## PF3D7_1349300 (Tyrosine kinase-like protein), Plasmodium falciparum

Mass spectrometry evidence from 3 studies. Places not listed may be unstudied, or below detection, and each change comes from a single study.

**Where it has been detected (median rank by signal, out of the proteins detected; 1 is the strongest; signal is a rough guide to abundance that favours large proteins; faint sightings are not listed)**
cultured cells [#2000 of 3800 (2 studies, 1800 to 2200)]
gametocytes [#2200 of 4300 (1 study)]
asexual blood stage (Plasmodium falciparum with Homo sapiens) [#3900 of 5900 (1 study)]

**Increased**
GD1 knockout vs wild type, day 5 [Plasmodium falciparum gametocytes in cultured human red blood cells]: 1.6x (n=5)